## Methionine aminopeptidase 2 (LOC123152149) in Triticum aestivum

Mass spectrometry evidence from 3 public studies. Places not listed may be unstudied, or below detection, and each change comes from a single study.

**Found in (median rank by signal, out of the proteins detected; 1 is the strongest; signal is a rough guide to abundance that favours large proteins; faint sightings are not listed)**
- leaf: #1200 of 4100 (1 study)
- wheat flour: #1200 of 1900 (1 study)
- root: #3400 of 6100 (1 study)